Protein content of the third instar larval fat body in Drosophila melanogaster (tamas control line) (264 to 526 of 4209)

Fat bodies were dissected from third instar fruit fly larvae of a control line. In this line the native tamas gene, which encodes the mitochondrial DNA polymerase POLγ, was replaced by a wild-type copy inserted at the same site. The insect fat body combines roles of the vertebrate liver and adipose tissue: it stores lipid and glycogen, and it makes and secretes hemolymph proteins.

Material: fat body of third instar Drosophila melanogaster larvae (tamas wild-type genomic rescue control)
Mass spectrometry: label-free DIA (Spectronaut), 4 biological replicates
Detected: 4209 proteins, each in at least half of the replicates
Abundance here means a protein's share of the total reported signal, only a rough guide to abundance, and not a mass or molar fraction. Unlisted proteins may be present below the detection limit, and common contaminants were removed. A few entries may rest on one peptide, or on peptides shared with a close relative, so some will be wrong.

| Gene | Accession | Protein name | Abundance (%) |
| --- | --- | --- | --- |
| Cyt-b5-r | P19967 | Cytochrome b5-related protein | 0.068 |
| Phgdh | Q9VKI8 | GH03305p | 0.067 |
| Arf1 | P61209 | ADP-ribosylation factor 1 | 0.067 |
| Psa | Q8IRH0 | Puromycin-sensitive aminopeptidase | 0.066 |
| Eip55E | Q7JXZ2 | Gamma-cystathionase | 0.066 |
| Cyp9b2 | Q9V4I1 | Cytochrome P450 9b2 | 0.066 |
| RpS28b | Q9W334 | Small ribosomal subunit protein eS28 | 0.066 |
| Vha26 | P54611 | V-type proton ATPase subunit E | 0.065 |
| eEF1alpha2 | P05303 | Elongation factor 1-alpha 2 | 0.065 |
| RpL28 | Q9VZS5 | Large ribosomal subunit protein eL28 | 0.065 |
| tsr | P45594 | Cofilin/actin-depolymerizing factor homolog | 0.064 |
| Cndp2 | Q8MT58 | Carnosine dipeptidase 2, isoform A | 0.064 |
| c62E-15 | Q9W004 | Purine nucleoside phosphorylase | 0.064 |
| ATPsynO | Q24439 | ATP synthase subunit O, mitochondrial | 0.063 |
| CT9987 | Q9W0J9 | GH07301p | 0.063 |
| Idh3a | Q9VWH4 | Probable isocitrate dehydrogenase [NAD] subunit alpha, mitochondrial | 0.063 |
| ScsbetaG | Q9V470 | Succinate--CoA ligase | 0.063 |
| COX4 | Q9VIQ8 | Cytochrome c oxidase subunit 4 | 0.063 |
| RpS23 | Q8T3U2 | Small ribosomal subunit protein uS12 | 0.063 |
| RpL35 | Q9W499 | 60S ribosomal protein L35 | 0.062 |
| SsRbeta | Q9VUZ0 | Translocon-associated protein subunit beta | 0.062 |
| GRP170 | O46067 | EG:25E8.1 protein | 0.061 |
| Apt1 | C0PDF4 | palmitoyl-protein hydrolase | 0.061 |
| Dmel\CG11594 | Q9VZJ8 | FGGY carbohydrate kinase domain-containing protein | 0.06 |
| ND-MLRQ | Q8SYJ2 | GEO09626p1 | 0.06 |
| COX6B | Q8IQW2 | Cytochrome c oxidase subunit | 0.06 |
| Prx2540-2 | Q7JX87 | Peroxiredoxin 2540-2 | 0.06 |
| COX7A | Q9VHS2 | Cytochrome c oxidase subunit 7A, mitochondrial | 0.06 |
| Pgm1 | Q9VUY9 | Phosphoglucomutase 1 | 0.059 |
| SERCA | P22700 | Calcium-transporting ATPase sarcoplasmic/endoplasmic reticulum type | 0.059 |
| Dmel\CG6028 | Q95SI7 | GH23390p | 0.058 |
| sel | Q7JXF7 | Protein seele | 0.058 |
| Pxn | Q9VZZ4 | Peroxidasin | 0.058 |
| cg2736 | Q9W0X1 | GH15894p | 0.058 |
| Pdha | Q7KVX1 | Pyruvate dehydrogenase E1 component subunit alpha | 0.057 |
| Prps | M9PEP5 | Ribose-phosphate diphosphokinase | 0.057 |
| Cam | P62152 | Calmodulin | 0.057 |
| Dmel\CG3609 | Q9VQB4 | Trans-1,2-dihydrobenzene-1,2-diol dehydrogenase | 0.057 |
| AMPdeam | D0IQK3 | AMP deaminase | 0.057 |
| RpS27 | Q9VBU9 | 40S ribosomal protein S27 | 0.056 |
| Aldh-III | A0A0B4KEL0 | Aldehyde dehydrogenase | 0.055 |
| BEST:CK00496 | Q9VRP2 | Uncharacterized protein, isoform A | 0.055 |
| Cyp4d1 | P33269 | Cytochrome P450 4d1 | 0.055 |
| ND-75 | Q94511 | NADH-ubiquinone oxidoreductase 75 kDa subunit, mitochondrial | 0.055 |
| scf | Q9W0H8 | Reticulocalbin-3 | 0.054 |
| Dmel\CG10184 | Q9VCK6 | LD34157p | 0.054 |
| Idgf6 | Q23997 | Imaginal disk growth factor 6 | 0.054 |
| wal | Q7KN94 | Electron transfer flavoprotein subunit alpha | 0.054 |
| mAcon1 | Q9VIE8 | Aconitate hydratase, mitochondrial | 0.053 |
| Ntf-2 | Q9VRD6 | NTF2-related export protein | 0.053 |
| Etf-QO | Q7JWF1 | Electron transfer flavoprotein-ubiquinone oxidoreductase | 0.053 |
| Tctp | Q9VGS2 | Translationally-controlled tumor protein homolog | 0.053 |
| Gnmt | Q9VG42 | Glycine N-methyltransferase | 0.053 |
| Phb2 | A8DYI6 | Prohibitin | 0.053 |
| LKRSDH | Q9VLX0 | Lysine ketoglutarate reductase | 0.052 |
| sprt | Q961J0 | GH21160p | 0.051 |
| sun | Q9VXN2 | Protein stunted | 0.051 |
| Jabba | A0A0B4KFV2 | Jabba, isoform H | 0.051 |
| Gs1 | P20477 | Glutamine synthetase 1, mitochondrial | 0.051 |
| D2hgdh | Q7K511 | D-2-hydroxyglutarate dehydrogenase, mitochondrial | 0.051 |
| Scsalpha1 | Q94522 | Succinate--CoA ligase [ADP/GDP-forming] subunit alpha, mitochondrial | 0.05 |
| RpL9 | P50882 | Large ribosomal subunit protein uL6 | 0.05 |
| DppIII | Q9VHR8 | Dipeptidyl peptidase 3 | 0.05 |
| Lsp2 | Q24388 | Larval serum protein 2 | 0.05 |
| ATPsynG | Q9VKM3 | ATP synthase subunit | 0.049 |
| Phb1 | P24156 | Prohibitin 1 | 0.049 |
| AspRS | Q7K0E6 | Aspartate--tRNA ligase, cytoplasmic | 0.049 |
| Adk2 | Q9VU38 | Adenosine kinase | 0.049 |
| Nacalpha | Q94518 | Nascent polypeptide-associated complex subunit alpha | 0.049 |
| Sec61beta | Q7JZN0 | Protein transport protein Sec61 subunit beta | 0.049 |
| RpS21 | O76927 | Small ribosomal subunit protein eS21 | 0.048 |
| Dmel\CG3008 | Q9VR42 | Serine/threonine-protein kinase RIO3 | 0.048 |
| CG4410 | Q9VYI7 | Uncharacterized protein | 0.048 |
| fiz | Q9VY04 | Fezzik, isoform A | 0.048 |
| Rab11 | O18335 | Rab11 | 0.048 |
| cPges | Q9VH95 | Cytosolic Prostaglandin E synthase | 0.048 |
| CG5364 | Q76NQ0 | Dolichyl-diphosphooligosaccharide--protein glycosyltransferase subunit 1 | 0.047 |
| Karybeta3 | Q9VN44 | FI07923p | 0.047 |
| BcDNA:RH09070 | Q9W4U2 | RH09070p | 0.047 |
| VhaSFD | Q9V3J1 | V-type proton ATPase subunit H | 0.047 |
| Ppm1 | Q9W0Q0 | protein-serine/threonine phosphatase | 0.046 |
| RpL24 | Q9VJY6 | Large ribosomal subunit protein eL24 | 0.046 |
| levy | Q9W1N3 | Levy, isoform A | 0.046 |
| Cyt-c1 | Q9VRL0 | Cytochrome c1, isoform A | 0.046 |
| Rpt2 | P48601 | 26S proteasome regulatory subunit 4 | 0.046 |
| Droj2 | Q9VFV9 | DnaJ-like-2, isoform A | 0.046 |
| Mthfs | Q8MLS1 | 5-formyltetrahydrofolate cyclo-ligase | 0.046 |
| Dmel\CG4598 | Q9VL68 | Enoyl-CoA delta isomerase 1, mitochondrial | 0.046 |
| SrpRbeta | Q9VSN9 | Signal recognition particle receptor subunit beta | 0.045 |
| Prosalpha6 | P12881 | Proteasome subunit alpha type-1 | 0.045 |
| Ak3 | Q9VGU6 | GTP:AMP phosphotransferase, mitochondrial | 0.045 |
| Hmu | Q9VB46 | Adipocyte plasma membrane-associated protein Hemomucin | 0.044 |
| Obp99c | Q9VAI9 | GEO07291p1 | 0.044 |
| eIF2alpha | P41374 | Eukaryotic translation initiation factor 2 subunit 1 | 0.044 |
| Dmel\CG10183 | Q9VCK7 | NRF domain-containing protein | 0.044 |
| ppl | Q9U616 | Glycine cleavage system H protein, mitochondrial | 0.044 |
| Dmel\CG9360 | Q9VYU9 | RH17287p | 0.044 |
| Prat2 | Q967S0 | Amidophosphoribosyltransferase | 0.044 |
| CPT2 | Q9VZW7 | Carnitine palmitoyltransferase 2 | 0.043 |
| Dhpr | Q9VSU6 | Dihydropteridine reductase | 0.043 |
| Dmel\CG9331 | Q7KT11 | Glyoxylate reductase/hydroxypyruvate reductase | 0.043 |
| Gss2 | Q86B44 | Glutathione synthetase | 0.043 |
| Cyp28d1 | Q9VMT5 | Probable cytochrome P450 28d1 | 0.043 |
| dah | Q24175 | Discontinuous actin hexagon | 0.043 |
| Dmel\CG1907 | Q9VAJ9 | Mitochondrial 2-oxoglutarate/malate carrier protein | 0.043 |
| UQCR-Q | Q9VVH5 | Complex III subunit 8 | 0.042 |
| rdx | Q9VFP2 | Protein roadkill | 0.042 |
| G6pd | P12646 | Glucose-6-phosphate 1-dehydrogenase | 0.042 |
| ND-23 | Q9VF27 | NADH dehydrogenase (ubiquinone) 23 kDa subunit | 0.042 |
| Gale | Q9W0P5 | UDP-glucose 4-epimerase | 0.042 |
| Dmel\CG31548 | Q8IPP8 | Ketoreductase domain-containing protein | 0.041 |
| Rab7 | O76742 | Ras-related protein Rab7 | 0.041 |
| Cyp4e2 | Q27606 | Cytochrome P450 4e2 | 0.041 |
| Sams | P40320 | S-adenosylmethionine synthase | 0.041 |
| Rpt3 | Q9V405 | 26S proteasome regulatory complex subunit p48A | 0.041 |
| Fer1HCH | Q7KRU8 | Ferritin heavy chain | 0.041 |
| eIF3m | Q7JVI3 | Eukaryotic translation initiation factor 3 subunit M | 0.041 |
| Col4a1 | P08120 | Collagen alpha-1(IV) chain | 0.04 |
| salm | P39770 | Homeotic protein spalt-major | 0.04 |
| CaBP1 | Q9V438 | Protein disulfide-isomerase A6 homolog | 0.04 |
| Srp68 | Q9VSS2 | Signal recognition particle subunit SRP68 | 0.04 |
| Cyp12c1 | Q9VVR9 | Probable cytochrome P450 12c1, mitochondrial | 0.04 |
| AGBE | A1Z992 | 1,4-alpha-glucan branching enzyme | 0.039 |
| BcDNA:RH17411 | Q7JRC0 | GEO09647p1 | 0.039 |
| Chc | P29742 | Clathrin heavy chain | 0.039 |
| cer | A1ZBK7 | Crammer | 0.039 |
| lincRNA.S5087 | Q9VUC9 | Uncharacterized protein, isoform A | 0.038 |
| Jheh3 | Q7K1W4 | Epoxide hydrolase | 0.038 |
| Acsl | Q8T3L1 | Acyl-CoA synthetase long-chain, isoform A | 0.038 |
| Cmpk | Q9VBI2 | UMP-CMP kinase | 0.038 |
| Fpps | Q7KN61 | Farnesyl pyrophosphate synthase | 0.038 |
| CtsF | Q9VN93 | Cathepsin F | 0.038 |
| Dip-B | Q9VFQ9 | Dipeptidase B, isoform A | 0.038 |
| Mfe2 | Q9VXJ0 | Peroxisomal multifunctional enzyme type 2 | 0.038 |
| Tina-1 | Q9W0Y1 | Troponin C-akin-1 protein | 0.038 |
| mRpL12 | Q9VSR5 | GM03767p | 0.037 |
| OstDelta | A0A0B4LFR4 | Dolichyl-diphosphooligosaccharide--protein glycosyltransferase subunit 2 | 0.037 |
| Mcad | Q9VSA3 | Medium-chain specific acyl-CoA dehydrogenase, mitochondrial | 0.037 |
| CG11005 | Q8SX57 | LD44221p | 0.037 |
| eRF1 | Q9VPH7 | Eukaryotic peptide chain release factor subunit 1 | 0.037 |
| ThrRS | Q8IP94 | Threonyl-tRNA synthetase | 0.037 |
| Nt5b | Q9VWV4 | 5' nucleotidase B, isoform E | 0.037 |
| Prx5 | Q960M4 | Peroxiredoxin-5 | 0.037 |
| Rpn1 | Q9VW54 | 26S proteasome non-ATPase regulatory subunit 2 | 0.037 |
| GC | Q9W0C4 | Gamma-glutamyl carboxylase, isoform A | 0.037 |
| Dmel\CG14630 | Q9W5B5 | Gamma-butyrobetaine dioxygenase | 0.036 |
| CG3760 | Q8MMC4 | Protein CDV3 homolog | 0.036 |
| Hsp27 | P02518 | Heat shock protein 27 | 0.036 |
| LManII | Q8IPB7 | Alpha-mannosidase | 0.036 |
| betaTub97EF | Q8MST5 | Tubulin beta chain | 0.036 |
| ND-51 | Q9VMI3 | NADH dehydrogenase [ubiquinone] flavoprotein 1, mitochondrial | 0.036 |
| Mccc1 | Q9V9T5 | GM14617p | 0.036 |
| RpS6 | P29327 | Small ribosomal subunit protein eS6 | 0.036 |
| Mtap | Q9V813 | S-methyl-5'-thioadenosine phosphorylase | 0.036 |
| CG11334 | Q9V9X4 | Methylthioribose-1-phosphate isomerase | 0.036 |
| CG3950 | A8JV00 | Uncharacterized protein, isoform H | 0.035 |
| RpL34a | Q9VBH8 | 60S ribosomal protein L34 | 0.035 |
| Dmel\CG6908 | A0A0B4KG94 | Uncharacterized protein, isoform B | 0.035 |
| Sod2 | Q00637 | Superoxide dismutase [Mn], mitochondrial | 0.035 |
| CCT5 | Q7KKI0 | CCT-epsilon | 0.035 |
| ND-24 | Q9VX36 | NADH dehydrogenase (Ubiquinone) 24 kDa subunit, isoform A | 0.035 |
| Dmel\CG6415 | Q9VKR4 | Aminomethyltransferase | 0.035 |
| Dmel\CG6180 | Q9VK60 | GH25425p | 0.035 |
| ergic53 | Q9V3A8 | Ergic53, isoform A | 0.035 |
| CCT2 | Q9W392 | CCT-beta | 0.035 |
| Desat1 | Q7K4Y0 | Desaturase 1, isoform A | 0.034 |
| Prosalpha3 | P18053 | Proteasome subunit alpha type-4 | 0.034 |
| UQCR-14 | Q9VXI6 | Cytochrome b-c1 complex subunit 7 | 0.034 |
| arg | O76895 | Arginase | 0.034 |
| Past1 | Q8T6I0 | EH domain containing protein | 0.034 |
| ACSL1 | E2QCY2 | Long-chain-fatty-acid--CoA ligase | 0.034 |
| Ldsdh1 | Q9W3K9 | Short-chain dehydrogenase/reductase 3 | 0.034 |
| roh | Q0E8X7 | Reduction of Rh1, isoform A | 0.034 |
| Prosalpha5 | Q95083 | Proteasome subunit alpha type-5 | 0.033 |
| Cyp6a2 | P33270 | Cytochrome P450 6a2 | 0.033 |
| Gart | X2J516 | Trifunctional purine biosynthetic protein adenosine-3 | 0.033 |
| Dmel\CG4335 | Q9VDM7 | Epsilon-trimethyllysine 2-oxoglutarate dioxygenase | 0.033 |
| GM130 | Q9W289 | Golgi matrix protein 130 kD | 0.033 |
| Adi1 | Q6AWN0 | Acireductone dioxygenase | 0.033 |
| RFeSP | Q9VQ29 | Cytochrome b-c1 complex subunit Rieske, mitochondrial | 0.033 |
| Prosalpha7 | Q9V5C6 | Proteasome subunit alpha type-3 | 0.033 |
| Agpat3 | D5AEK7 | 1-Acylglycerol-3-phosphate O-acyltransferase 3, isoform E | 0.032 |
| CAP | A1Z871 | CAP, isoform B | 0.032 |
| Kr-h2 | Q9V447 | Krueppel homolog 2 | 0.032 |
| eIF3a | Q9VN25 | Eukaryotic translation initiation factor 3 subunit A | 0.032 |
| Cyp6a8 | Q27593 | Cytochrome P450 6a8 | 0.032 |
| Hsc70Cb | Q9VUC1 | Hsc70Cb, isoform A | 0.032 |
| eIF4H1 | Q7KUX7 | Eukaryotic translation initiation factor 4H1, isoform C | 0.032 |
| Hsc70-5 | P29845 | Heat shock 70 kDa protein cognate 5 | 0.031 |
| Sfxn1-3 | Q9VN13 | Sideroflexin-1-3 | 0.031 |
| Indy | Q9VVT2 | Protein I'm not dead yet | 0.031 |
| beta'COP | O62621 | Coatomer subunit beta' | 0.031 |
| Dmel\CG18547 | Q9VGF3 | IP11040p | 0.031 |
| Dmel\CG7966 | Q9VFZ4 | Methanethiol oxidase | 0.031 |
| Hibadh | Q9V8M5 | 3-hydroxyisobutyrate dehydrogenase, mitochondrial | 0.03 |
| eIF1 | Q9VZS3 | Eukaryotic translation initiation factor eIF1 | 0.03 |
| eIF3f1 | Q9VN50 | Eukaryotic translation initiation factor 3 subunit F-1 | 0.03 |
| Spase25 | Q9VYY2 | Signal peptidase complex subunit 2 | 0.03 |
| bai | Q8SXY6 | Transmembrane emp24 domain-containing protein bai | 0.03 |
| alpha-KGDHC | Q9VGQ1 | Dihydrolipoyllysine-residue succinyltransferase component of 2-oxoglutarate dehydrogenase complex, mitochondrial | 0.03 |
| HINT1 | Q86BQ4 | Histidine triad nucleotide binding protein 1, isoform B | 0.03 |
| smt3 | O97102 | Small ubiquitin-related modifier | 0.03 |
| BcDNA:RH45308 | M9NEX3 | Cytochrome b5 | 0.03 |
| CK01296 | Q9VL69 | Signal sequence receptor subunit gamma | 0.03 |
| Sply | Q9V7Y2 | Sphingosine-1-phosphate lyase | 0.029 |
| Sord1 | O97479 | Sorbitol dehydrogenase | 0.029 |
| Fum1 | Q8IRQ5 | Fumarate hydratase | 0.029 |
| Dmel\CG4586 | Q9W3U0 | Acyl-coenzyme A oxidase | 0.029 |
| beta-Spec | Q00963 | Spectrin beta chain | 0.029 |
| Mal-A5 | Q5U124 | alpha-glucosidase | 0.029 |
| BG:DS00941.11 | Q961T9 | GH07914p | 0.029 |
| Pepck2 | Q7JXB5 | Phosphoenolpyruvate carboxykinase (GTP) | 0.029 |
| Sgt | Q9VJD4 | LD24721p | 0.029 |
| Hao | A1Z8D3 | FMN hydroxy acid dehydrogenase domain-containing protein | 0.029 |
| RpS5a | Q24186 | Small ribosomal subunit protein uS7A | 0.029 |
| Vinc | O46037 | Vinculin | 0.029 |
| ReepB | A1Z9M2 | Receptor expression-enhancing protein | 0.029 |
| LManVI | Q9VLH9 | Alpha-mannosidase | 0.029 |
| alpha-Spec | P13395 | Spectrin alpha chain | 0.029 |
| Dera | Q7K209 | 2-deoxy-D-ribose 5-phosphate aldolase | 0.029 |
| Spp | Q9VPQ7 | SD07518p | 0.029 |
| P5CDh1 | Q9VNX4 | Multifunctional fusion protein | 0.029 |
| NdufA3 | Q9W380 | NADH dehydrogenase [ubiquinone] 1 alpha subcomplex subunit 3 | 0.029 |
| eIF3d1 | Q9VCK0 | Eukaryotic translation initiation factor 3 subunit D-1 | 0.029 |
| Sardh | A1ZAZ2 | Sarcosine dehydrogenase | 0.028 |
| Dmel\CG1637 | Q9VZ57 | Purple acid phosphatase | 0.028 |
| poe | Q9VLT5 | Protein purity of essence | 0.028 |
| RpL21 | Q9V9M7 | 60S ribosomal protein L21 | 0.028 |
| Gel | Q07171 | Gelsolin | 0.028 |
| RpS15 | Q7JZW2 | 40S ribosomal protein S15 | 0.028 |
| ND-PDSW | Q9VQR2 | NADH dehydrogenase [ubiquinone] 1 beta subcomplex subunit 10 | 0.028 |
| Prosalpha2 | P40301 | Proteasome subunit alpha type-2 | 0.028 |
| eIF4G1 | A8DZ29 | Eukaryotic translation initiation factor 4G1, isoform B | 0.028 |
| Hex-C | Q7JYW9 | Phosphotransferase | 0.028 |
| Jheh1 | Q7JRC3 | Epoxide hydrolase | 0.028 |
| Dmel\CG14715 | Q9VGK3 | Peptidylprolyl isomerase | 0.028 |
| RpL36 | P49630 | Large ribosomal subunit protein eL36 | 0.028 |
| Rpt1 | Q7KMQ0 | 26S proteasome regulatory subunit 7 | 0.028 |
| fon | Q9VIX7 | Fondue, isoform B | 0.028 |
| ImpE1 | Q7KUB3 | Ecdysone-inducible gene E1, isoform A | 0.028 |
| GstT1 | Q7K0B6 | Glutathione S transferase T1 | 0.028 |
| Plod | Q9VTH0 | Procollagen-lysine,2-oxoglutarate 5-dioxygenase | 0.027 |
| Sc2 | Q9VZL3 | Very-long-chain enoyl-CoA reductase | 0.027 |
| Acsf2 | Q9VMR6 | Medium-chain acyl-CoA ligase ACSF2, mitochondrial | 0.027 |
| Fib | Q9W1V3 | rRNA 2'-O-methyltransferase fibrillarin | 0.027 |
| Dmel\CG10512 | Q8IPT9 | SD05439p1 | 0.027 |
| TppII | Q9V6K1 | Tripeptidyl-peptidase 2 | 0.027 |
| eff | P25867 | Ubiquitin-conjugating enzyme E2-17 kDa | 0.027 |
| Dmel\CG5355 | Q9VKW5 | Prolyl endopeptidase | 0.027 |
| Cpr | Q27597 | NADPH--cytochrome P450 reductase | 0.027 |
| Nph | Q9VAC4 | GEO09167p1 | 0.027 |
| Tm1 | P06754 | Tropomyosin-1, isoforms 9A/A/B | 0.027 |
| CRAT | A0A126GUQ4 | Carnitine O-Acetyl-Transferase, isoform E | 0.027 |
| GluProRS | P28668 | Bifunctional glutamate/proline--tRNA ligase | 0.027 |
| pst | Q8IQ80 | GH06117p | 0.026 |
| trol | M9NES6 | Terribly reduced optic lobes, isoform AU | 0.026 |
| GlyRS | Q9VUK8 | Glycine--tRNA ligase | 0.026 |
| Rpn2 | Q9V3P6 | 26S proteasome non-ATPase regulatory subunit 1 | 0.026 |
| alphaCOP | Q9W0B8 | Coatomer subunit alpha | 0.026 |
| Hacl | Q7K3B7 | 2-hydroxyacyl-CoA lyase | 0.026 |
| Rpn9 | Q7KMP8 | 26S proteasome non-ATPase regulatory subunit 13 | 0.026 |
| cib | O97428 | Ciboulot, isoform A | 0.026 |
| IleRS | Q8MSW0 | Isoleucyl-tRNA synthetase | 0.026 |